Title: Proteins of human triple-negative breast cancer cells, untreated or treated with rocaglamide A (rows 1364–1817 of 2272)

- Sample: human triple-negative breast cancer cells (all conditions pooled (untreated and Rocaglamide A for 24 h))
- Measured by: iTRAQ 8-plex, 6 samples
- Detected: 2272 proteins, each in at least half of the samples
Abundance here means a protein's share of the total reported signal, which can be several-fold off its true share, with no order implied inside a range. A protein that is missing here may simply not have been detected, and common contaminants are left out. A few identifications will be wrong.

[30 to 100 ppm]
Multidrug resistance-associated protein 1 (ABCC1); ATP-binding cassette sub-family D member 3 (ABCD3); ATP-binding cassette sub-family F member 3 (ABCF3); Palmitoyl-protein thioesterase ABHD10, mitochondrial (ABHD10); Apoptotic chromatin condensation inducer in the nucleus (ACIN1); Fatty acid CoA ligase Acsl3 (ACSL3); Actin filament-associated protein 1 (AFAP1); Aldehyde dehydrogenase family 16 member A1 (ALDH16A1); Anillin (ANLN); Annexin A4 (ANXA4); AP-3 complex subunit mu-1 (AP3M1); DCC-interacting protein 13-alpha (APPL1); RNA helicase aquarius (AQR); Brefeldin A-inhibited guanine nucleotide-exchange protein 2 (ARFGEF2); Aspartyl/asparaginyl beta-hydroxylase (ASPH); Sodium/potassium-transporting ATPase subunit beta-1 (ATP1B1); ATP synthase F(1) complex subunit delta, mitochondrial (ATP5F1D); ATP synthase F(0) complex subunit f, mitochondrial (ATP5MF).
Brain acid soluble protein 1 (BASP1); Dual E2 ubiquitin-conjugating enzyme/E3 ubiquitin-protein ligase BIRC6 (BIRC6); Ribosome biogenesis protein BOP1 (BOP1); Transcription factor BTF3 (BTF3); Histone-arginine methyltransferase CARM1 (CARM1); Chromobox protein homolog 1 (CBX1); PAT complex subunit CCDC47 (CCDC47); Coiled-coil domain-containing protein 6 (CCDC6); Cyclin-dependent kinase 5 (CDK5); Choline/ethanolaminephosphotransferase 1 (CEPT1); Ceramide synthase 2 (CERS2); Mitochondrial disaggregase (CLPB); COMM domain-containing protein 4 (COMMD4); COP9 signalosome complex subunit 2 (COPS2); Carnitine O-palmitoyltransferase 1, liver isoform (CPT1A); Quinone oxidoreductase (CRYZ); Casein kinase I isoform alpha (CSNK1A1/CSNK1A1L); C-terminal-binding protein 1 (CTBP1).
Catenin alpha-1 (CTNNA1); Putative hydrolase DDAH2 (DDAH2); Probable ATP-dependent RNA helicase DDX10 (DDX10); ATP-dependent RNA helicase DDX42 (DDX42); Probable ATP-dependent RNA helicase DDX56 (DDX56); 2,4-dienoyl-CoA reductase [(3E)-enoyl-CoA-producing], mitochondrial (DECR1); 7-dehydrocholesterol reductase (DHCR7); ATP-dependent RNA helicase DHX29 (DHX29); Diablo IAP-binding mitochondrial protein (DIABLO); Protein diaphanous homolog 3 (DIAPH3); DnaJ homolog subfamily B member 6 (DNAJB6); DNA (cytosine-5)-methyltransferase 1 (DNMT1); Aspartyl aminopeptidase (DNPEP); Dedicator of cytokinesis protein 7 (DOCK7); Dipeptidyl peptidase 9 (DPP9); Protein Dr1 (DR1); Developmentally-regulated GTP-binding protein 2 (DRG2); 3-beta-hydroxysteroid-Delta(8),Delta(7)-isomerase (EBP).
Eukaryotic translation initiation factor 1b (EIF1B); Translation initiation factor eIF2B subunit epsilon (EIF2B5); Eukaryotic translation initiation factor 4E type 2 (EIF4E2); ER membrane protein complex subunit 1 (EMC1); Epoxide hydrolase 1 (EPHX1); Endoplasmic reticulum aminopeptidase 1 (ERAP1); Endoplasmic reticulum-Golgi intermediate compartment protein 1 (ERGIC1); Erlin-2 (ERLIN2); ERO1-like protein alpha (ERO1A); Endoplasmic reticulum resident protein 44 (ERP44); Exosome complex component MTR3 (EXOSC6); Exosome complex component RRP45 (EXOSC9); FAS-associated death domain protein (FADD); FAS-associated factor 1 (FAF1); Fumarylacetoacetase (FAH); Constitutive coactivator of PPAR-gamma-like protein 1 (FAM120A); Protein FAM98A (FAM98A); Four and a half LIM domains protein 3 (FHL3).
Flotillin-1 (FLOT1); Flotillin-2 (FLOT2); FAD-dependent oxidoreductase domain-containing protein 1 (FOXRED1); Galactokinase (GALK1); Guanidinoacetate N-methyltransferase (GAMT); G-patch domain and KOW motifs-containing protein (GPKOW); Glutathione peroxidase 1 (GPX1); Gelsolin (GSN); Histone H1.10 (H1-10); Hydroxyacyl-coenzyme A dehydrogenase, mitochondrial (HADH); 3-hydroxyisobutyryl-CoA hydrolase, mitochondrial (HIBCH); HLA class I histocompatibility antigen, B alpha chain (HLA-B); Heme oxygenase 2 (HMOX2); Heterogeneous nuclear ribonucleoprotein H2 (HNRNPH2); Serine protease HTRA2, mitochondrial (HTRA2); Isoamyl acetate-hydrolyzing esterase 1 homolog (IAH1); Isocitrate dehydrogenase [NAD] subunit beta, mitochondrial (IDH3B); Insulin-like growth factor 2 mRNA-binding protein 3 (IGF2BP3).
Cation-independent mannose-6-phosphate receptor (IGF2R); Protein Red (IK); 2-hydroxyacyl-CoA lyase 2 (ILVBL); Ras GTPase-activating-like protein IQGAP3 (IQGAP3); E3 ubiquitin-protein ligase Itchy homolog (ITCH); Lysine-specific histone demethylase 1A (KDM1A); Endoribonuclease LACTB2 (LACTB2); Ragulator complex protein LAMTOR1 (LAMTOR1); La-related protein 1 (LARP1); Delta(14)-sterol reductase LBR (LBR); Mitochondrial proton/calcium exchanger protein (LETM1); LIM and senescent cell antigen-like-containing domain protein 1 (LIMS1); Leucine-rich repeat-containing protein 40 (LRRC40); U6 snRNA-associated Sm-like protein LSm7 (LSM7); Lanosterol synthase (LSS); Acyl-protein thioesterase 2 (LYPLA2); Microtubule-associated protein 1S (MAP1S); Methylcrotonoyl-CoA carboxylase beta chain, mitochondrial (MCCC2).
MICOS complex subunit MIC13 (MICOS13); Malectin (MLEC); Protein MON2 homolog (MON2); Double-strand break repair protein MRE11 (MRE11); Large ribosomal subunit protein bL19m (MRPL19); Large ribosomal subunit protein mL38 (MRPL38); Large ribosomal subunit protein mL39 (MRPL39); Large ribosomal subunit protein mL44 (MRPL44); Large ribosomal subunit protein mL45 (MRPL45); Small ribosomal subunit protein mS35 (MRPS35); Metastasis-associated protein MTA2 (MTA2); Protein LYRIC (MTDH); Monofunctional C1-tetrahydrofolate synthase, mitochondrial (MTHFD1L); N-alpha-acetyltransferase 50 (NAA50); NEDD8-activating enzyme E1 regulatory subunit (NAE1); Condensin complex subunit 2 (NCAPH); Nuclear receptor coactivator 5 (NCOA5); Protein NDRG1 (NDRG1).
NADH dehydrogenase [ubiquinone] iron-sulfur protein 3, mitochondrial (NDUFS3); NADH dehydrogenase [ubiquinone] flavoprotein 1, mitochondrial (NDUFV1); NADH dehydrogenase [ubiquinone] flavoprotein 2, mitochondrial (NDUFV2); Ubiquitin-like protein NEDD8 (NEDD8); Negative elongation factor A (NELFA); NHL repeat-containing protein 2 (NHLRC2); Protein Niban 1 (NIBAN1); Protein NipSnap homolog 3A (NIPSNAP3A); Neurolysin, mitochondrial (NLN); Nucleolar complex protein 4 homolog (NOC4L); Nucleolar protein 11 (NOL11); Nucleolar and coiled-body phosphoprotein 1 (NOLC1); 5'-nucleotidase domain-containing protein 3 (NT5DC3); Nucleoporin NUP188 (NUP188); Nuclear pore complex protein Nup214 (NUP214); Nucleoporin NUP35 (NUP35); Nucleoporin p54 (NUP54); Nuclear pore glycoprotein p62 (NUP62).
Nucleoredoxin (NXN); Protein O-GlcNAcase (OGA); Oxysterol-binding protein 1 (OSBP); Osteoclast-stimulating factor 1 (OSTF1); Esterase OVCA2 (OVCA2); Palladin (PALLD); Pyruvate carboxylase, mitochondrial (PC); Programmed cell death protein 10 (PDCD10); Proline-, glutamic acid- and leucine-rich protein 1 (PELP1); GPI-anchor transamidase component PIGS (PIGS); Peptidyl-prolyl cis-trans isomerase NIMA-interacting 1 (PIN1); Procollagen-lysine,2-oxoglutarate 5-dioxygenase 2 (PLOD2); Multifunctional procollagen lysine hydroxylase and glycosyltransferase LH3 (PLOD3); Pleiotropic regulator 1 (PLRG1); Plexin-B2 (PLXNB2/PLXNC1/PLXND1); RNA-binding protein PNO1 (PNO1); DNA-directed RNA polymerase I subunit RPA34 (POLR1G); DNA-directed RNA polymerase II subunit RPB1 (POLR2A).
DNA-directed RNA polymerases I, II, and III subunit RPABC1 (POLR2E); Peptidyl-prolyl cis-trans isomerase-like 4 (PPIL4); Protein phosphatase 1 regulatory subunit 12A (PPP1R12A); Protein phosphatase 1 regulatory subunit 7 (PPP1R7); Serine/threonine-protein phosphatase 4 catalytic subunit (PPP4C); cAMP-dependent protein kinase type I-alpha regulatory subunit (PRKAR1A); cAMP-dependent protein kinase type II-alpha regulatory subunit (PRKAR2A); Endothelial protein C receptor (PROCR); Serine/threonine-protein kinase PRP4 homolog (PRP4K); U4/U6 small nuclear ribonucleoprotein Prp31 (PRPF31); Phosphoribosyl pyrophosphate synthase-associated protein 1 (PRPSAP1); Phosphoribosyl pyrophosphate synthase-associated protein 2 (PRPSAP2); 26S proteasome non-ATPase regulatory subunit 14 (PSMD14); Prostaglandin E synthase 2 (PTGES2); Tyrosine-protein phosphatase non-receptor type 23 (PTPN23); Queuosine 5'-phosphate N-glycosylase/hydrolase (QNG1); Ribonucleoprotein PTB-binding 1 (RAVER1); Histone-binding protein RBBP4 (RBBP4).
Protein RCC2 (RCC2); Retinol dehydrogenase 11 (RDH11); Replication factor C subunit 5 (RFC5); Antiviral innate immune response receptor RIG-I (RIGI); Receptor-interacting serine/threonine-protein kinase 1 (RIPK1); Regulator of microtubule dynamics protein 1 (RMDN1); RNA-binding protein with serine-rich domain 1 (RNPS1); Ribosomal protein S6 kinase alpha-3 (RPS6KA3/RPS6KA2/RPS6KA1/…); RUN and FYVE domain-containing protein 1 (RUFY1); Sorting and assembly machinery component 50 homolog (SAMM50); SAP domain-containing ribonucleoprotein (SARNP); U4/U6.U5 tri-snRNP-associated protein 1 (SART1); Saccharopine dehydrogenase-like oxidoreductase (SCCPDH); Sec1 family domain-containing protein 1 (SCFD1); Syntenin-1 (SDCBP); Succinate dehydrogenase [ubiquinone] iron-sulfur subunit, mitochondrial (SDHB); Protein transport protein Sec23B (SEC23B); Splicing factor 3B subunit 4 (SF3B4).
Endophilin-A2 (SH3GL1/SH3GL2); Mitochondrial dicarboxylate carrier (SLC25A10); Electrogenic aspartate/glutamate antiporter SLC25A13, mitochondrial (SLC25A13); Solute carrier family 35 member F2 (SLC35F2); Mothers against decapentaplegic homolog 2 (SMAD2/SMAD3/SMAD9); SWI/SNF complex subunit SMARCC2 (SMARCC2); Structural maintenance of chromosomes protein 6 (SMC6); SNW domain-containing protein 1 (SNW1); Sorting nexin-6 (SNX6); Superoxide dismutase [Mn], mitochondrial (SOD2); Signal recognition particle 19 kDa protein (SRP19); Signal recognition particle receptor subunit alpha (SRPRA); Serine/arginine-rich splicing factor 2 (SRSF2); Signal transducer and activator of transcription 3 (STAT3); Syntaxin-binding protein 2 (STXBP2); Inactive C-alpha-formylglycine-generating enzyme 2 (SUMF2); SUN domain-containing protein 1 (SUN1); Transcription elongation factor SPT4 (SUPT4H1).
Transcription elongation factor SPT5 (SUPT5H); Transcription elongation factor SPT6 (SUPT6H); Symplekin (SYMPK); TBC1 domain family member 2A (TBC1D2); Tubulin-specific chaperone E (TBCE); THO complex subunit 6 (THOC6); Mitochondrial import inner membrane translocase subunit TIM44 (TIMM44); Transmembrane emp24 domain-containing protein 9 (TMED9); DNA topoisomerase 2-beta (TOP2B); Transformer-2 protein homolog alpha (TRA2A); TNF receptor-associated factor 2 (TRAF2); Trafficking protein particle complex subunit 4 (TRAPPC4); Trafficking protein particle complex subunit 8 (TRAPPC8); Cdc42-interacting protein 4 (TRIP10); Tetratricopeptide repeat protein 1 (TTC1); Tubulin beta-3 chain (TUBB3); Thioredoxin domain-containing protein 12 (TXNDC12); U2 snRNP-associated SURP motif-containing protein (U2SURP).
NEDD8-activating enzyme E1 catalytic subunit (UBA3); NEDD8-conjugating enzyme Ubc12 (UBE2M); Protein unc-45 homolog A (UNC45A); Cytochrome b-c1 complex subunit 7 (UQCRB); Uroporphyrinogen decarboxylase (UROD); General vesicular transport factor p115 (USO1); Ubiquitin carboxyl-terminal hydrolase 15 (USP15); Ubiquitin carboxyl-terminal hydrolase 24 (USP24); U3 small nucleolar RNA-associated protein 4 homolog (UTP4); WD repeat and HMG-box DNA-binding protein 1 (WDHD1); WD repeat-containing protein 11 (WDR11); Ribosome biogenesis protein WDR12 (WDR12); WD repeat-containing protein 18 (WDR18); tRNA (34-2'-O)-methyltransferase regulator WDR6 (WDR6); WD repeat-containing protein 74 (WDR74); WD repeat-containing protein 75 (WDR75); Exportin-7 (XPO7); Transcriptional coactivator YAP1 (YAP1).
Zinc finger CCCH domain-containing protein 4 (ZC3H4); Centromere/kinetochore protein zw10 homolog (ZW10).

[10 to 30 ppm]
Aladin (AAAS); Protein AAR2 homolog (AAR2); Costars family protein ABRACL (ABRACL); Acetyl-CoA carboxylase 1 (ACACA); Lysosomal acid phosphatase (ACP2); Long-chain-fatty-acid--CoA ligase 4 (ACSL4); Beta-centractin (ACTR1B); Aminoacylase-1 (ACY1); Ankyrin repeat and KH domain-containing protein 1 (ANKHD1/ANKRD17); Serine/threonine-protein phosphatase 6 regulatory ankyrin repeat subunit A (ANKRD28); Serine/threonine-protein phosphatase 6 regulatory ankyrin repeat subunit C (ANKRD52); Annexin A8-like protein 1 (ANXA8L1/ANXA8); ADP-ribosylation factor GTPase-activating protein 2 (ARFGAP2/ARFGAP3); Rho GTPase-activating protein 18 (ARHGAP18); PRA1 family protein 3 (ARL6IP5); Armadillo repeat-containing protein 10 (ARMC10); Actin-related protein 2/3 complex subunit 1A (ARPC1A); Ubiquitin-like-conjugating enzyme ATG3 (ATG3); Endoplasmic reticulum transmembrane helix translocase (ATP13A1); Plasma membrane calcium-transporting ATPase 1 (ATP2B1/ATP2B3/ATP2B4/…); ATP synthase peripheral stalk subunit F6, mitochondrial (ATP5PF); Aurora kinase B (AURKB); Beta-2-microglobulin (B2M); Bcl-2-associated transcription factor 1 (BCLAF1); Ribosome biogenesis protein BMS1 homolog (BMS1); Protein BUD31 homolog (BUD31); Protein C10 (C12orf57); Peripheral plasma membrane protein CASK (CASK); G2/mitotic-specific cyclin-B1 (CCNB1); CD151 antigen (CD151).
Cell division cycle protein 27 homolog (CDC27); Parafibromin (CDC73); Cadherin-related family member 1 (CDHR1); Cyclin-dependent kinase 11A (CDK11A/CDK11B); Centrosomal protein of 97 kDa (CEP97); Cyclic GMP-AMP synthase (CGAS); Chromodomain-helicase-DNA-binding protein 1-like (CHD1L); Charged multivesicular body protein 4b (CHMP4B); Charged multivesicular body protein 5 (CHMP5); Procollagen galactosyltransferase 1 (COLGALT1); COP9 signalosome complex subunit 3 (COPS3); COP9 signalosome complex subunit 5 (COPS5); Coronin-7 (CORO7); Cytochrome c oxidase subunit 5A, mitochondrial (COX5A); Cleavage stimulation factor subunit 3 (CSTF3); Cathepsin B (CTSB); Dipeptidyl peptidase 1 (CTSC); Uncharacterized protein CXorf38 (CXorf38); DDRGK domain-containing protein 1 (DDRGK1); Derlin-1 (DERL1); Deoxyhypusine synthase (DHPS); DIS3-like exonuclease 2 (DIS3L2); Disks large-associated protein 5 (DLGAP5); Dual specificity protein phosphatase 3 (DUSP3); Enhancer of mRNA-decapping protein 4 (EDC4); EH domain-containing protein 4 (EHD4); Protein enabled homolog (ENAH); Exosome complex component CSL4 (EXOSC1); Exosome complex component RRP46 (EXOSC5); Histone-lysine N-methyltransferase EZH2 (EZH2).
Mitochondrial fission 1 protein (FIS1); Glutamine amidotransferase-like class 1 domain-containing protein 1 (GATD1); Guanine nucleotide-binding protein G(i) subunit alpha-3 (GNAI3); Golgi reassembly-stacking protein 2 (GORASP2); GPN-loop GTPase 1 (GPN1); G-rich sequence factor 1 (GRSF1); General transcription factor IIH subunit 4 (GTF2H4); HEAT repeat-containing protein 1 (HEATR1); HEAT repeat-containing protein 3 (HEATR3); Heme-binding protein 1 (HEBP1); Probable E3 ubiquitin-protein ligase HERC4 (HERC4); E3 ISG15--protein ligase HERC5 (HERC5); Protein HGH1 homolog (HGH1); Hepatocyte growth factor-regulated tyrosine kinase substrate (HGS); Histone PARylation factor 1 (HPF1); Hypoxanthine-guanine phosphoribosyltransferase (HPRT1); Peroxisomal multifunctional enzyme type 2 (HSD17B4); Hsp70-binding protein 1 (HSPBP1); Interferon-induced 35 kDa protein (IFI35); Interferon-induced transmembrane protein 3 (IFITM3); Insulin-like growth factor 2 mRNA-binding protein 2 (IGF2BP2); Importin-11 (IPO11); Interferon regulatory factor 3 (IRF3); Immunity-related GTPase family Q protein (IRGQ); Kinetochore-associated protein 1 (KNTC1); Serine beta-lactamase-like protein LACTB, mitochondrial (LACTB); Low-density lipoprotein receptor (LDLR); LEM domain-containing protein 2 (LEMD2); Lethal(2) giant larvae protein homolog 1 (LLGL1); Protein ERGIC-53 (LMAN1).
LIM domain only protein 7 (LMO7); U6 snRNA-associated Sm-like protein LSm8 (LSM8); Melanoma-associated antigen D2 (MAGED2); m-AAA protease-interacting protein 1, mitochondrial (MAIP1); Lysosomal alpha-mannosidase (MAN2B1); Dual specificity mitogen-activated protein kinase kinase 2 (MAP2K2/MAP2K1); Dual specificity mitogen-activated protein kinase kinase 4 (MAP2K4); MAP7 domain-containing protein 1 (MAP7D1); Cell surface glycoprotein MUC18 (MCAM); Calcium uniporter protein, mitochondrial (MCU); NADP-dependent malic enzyme (ME1); MTOR-associated protein MEAK7 (MEAK7); 7SK snRNA methylphosphate capping enzyme (MEPCE); Major facilitator superfamily domain-containing protein 10 (MFSD10); CDK-activating kinase assembly factor MAT1 (MNAT1); Large ribosomal subunit protein uL24m (MRPL24); Large ribosomal subunit protein bL28m (MRPL28); Large ribosomal subunit protein uL4m (MRPL4); Large ribosomal subunit protein mL41 (MRPL41); Large ribosomal subunit protein mL65 (MRPS30); Serine/threonine-protein kinase mTOR (MTOR); Condensin-2 complex subunit G2 (NCAPG2); NADH dehydrogenase [ubiquinone] 1 alpha subcomplex subunit 12 (NDUFA12); RNA-binding protein NOB1 (NOB1); Nucleolar complex protein 3 homolog (NOC3L); Polynucleotide 5'-hydroxyl-kinase NOL9 (NOL9); Nuclear receptor 2C2-associated protein (NR2C2AP); Cytosolic purine 5'-nucleotidase (NT5C2); NudC domain-containing protein 2 (NUDCD2); Acyl-coenzyme A diphosphatase NUDT19 (NUDT19).
FMR1-interacting protein NUFIP2 (NUFIP2); Nuclear pore complex protein Nup107 (NUP107); Prolyl 4-hydroxylase subunit alpha-1 (P4HA1); PALM2-AKAP2 fusion protein (PALM2AKAP2); Phosphoenolpyruvate carboxykinase [GTP], mitochondrial (PCK2); Prenylcysteine oxidase 1 (PCYOX1); Protein RRP5 homolog (PDCD11); Phosducin-like protein 3 (PDCL3); Presequence protease, mitochondrial (PITRM1); Paraneoplastic antigen Ma2 (PNMA2); DNA polymerase alpha catalytic subunit (POLA1); DNA polymerase epsilon subunit 3 (POLE3); DNA-directed RNA polymerases I and III subunit RPAC1 (POLR1C); DNA-directed RNA polymerase II subunit RPB2 (POLR2B); DNA-directed RNA polymerases I, II, and III subunit RPABC3 (POLR2H); RelA-associated inhibitor (PPP1R13L); Proline-rich protein PRCC (PRCC); Interferon-inducible double-stranded RNA-dependent protein kinase activator A (PRKRA); Protein PRRC1 (PRRC1); Peroxiredoxin-like 2A (PRXL2A); Phosphoserine phosphatase (PSPH); Small ribosomal subunit protein mS39 (PTCD3); Tyrosine-protein phosphatase non-receptor type 11 (PTPN11); Peptidyl-tRNA hydrolase 2, mitochondrial (PTRH2); Pseudouridylate synthase 7 homolog (PUS7); Pyrroline-5-carboxylate reductase 1, mitochondrial (PYCR1); Rab GTPase-activating protein 1 (RABGAP1); Rab-like protein 6 (RABL6); Retinoblastoma-associated protein (RB1); Splicing factor 45 (RBM17).
RNA-binding protein 34 (RBM34); RNA-binding protein 42 (RBM42); RNA-binding protein 8A (RBM8A); Replication factor C subunit 4 (RFC4); Raftlin (RFTN1); Regulator of G-protein signaling 10 (RGS10); Rho family-interacting cell polarization regulator 1 (RIPOR1); Rho-associated protein kinase 2 (ROCK2); Ribonuclease P protein subunit p14 (RPP14); Protein S100-A16 (S100A16); Scaffold attachment factor B2 (SAFB2); Protein scribble homolog (SCRIB); Protein transport protein Sec24B (SEC24B); Protein transport protein Sec61 subunit alpha isoform 1 (SEC61A1); Peroxisomal membrane protein PMP34 (SLC25A17); Long-chain fatty acid transport protein 4 (SLC27A4); SWI/SNF-related matrix-associated actin-dependent regulator of chromatin subfamily A member 5 (SMARCA5); U2 small nuclear ribonucleoprotein B'' (SNRPB2); Sorting nexin-2 (SNX2); Signal transducing adapter molecule 1 (STAM); Polycomb protein SUZ12 (SUZ12); Synaptogyrin-2 (SYNGR2); Protein TFG (TFG); Transforming growth factor beta-1-induced transcript 1 protein (TGFB1I1); tRNA (guanine(6)-N(2))-methyltransferase THUMP3 (THUMPD3); Nucleolysin TIAR (TIAL1/TIA1); Mitochondrial import inner membrane translocase subunit Tim8 A (TIMM8A); TIP41-like protein (TIPRL); Tight junction-associated protein 1 (TJAP1); Putative divalent cation/proton antiporter TMEM165 (TMEM165).
Cellular tumor antigen p53 (TP53); tRNA methyltransferase 10 homolog C (TRMT10C); Tetraspanin-10 (TSPAN10); Tetratricopeptide repeat protein 27 (TTC27); Thioredoxin-interacting protein (TXNIP); Ubiquitin-conjugating enzyme E2 E1 (UBE2E1/UBE2E2/UBE2E3); (E3-independent) E2 ubiquitin-conjugating enzyme (UBE2O); Ubiquitin conjugation factor E4 A (UBE4A); UBX domain-containing protein 4 (UBXN4); Ubiquitin carboxyl-terminal hydrolase isozyme L5 (UCHL5); E3 ubiquitin-protein ligase UHRF1 (UHRF1); Unhealthy ribosome biogenesis protein 2 homolog (URB2); Ubiquitin carboxyl-terminal hydrolase 11 (USP11); Small subunit processome component 20 homolog (UTP20); Vacuolar protein-sorting-associated protein 25 (VPS25); Vacuolar protein sorting-associated protein 51 homolog (VPS51); WD repeat-containing protein 82 (WDR82); Tyrosine--tRNA ligase, mitochondrial (YARS2); Zinc finger CCCH domain-containing protein 14 (ZC3H14); Protein zwilch homolog (ZWILCH).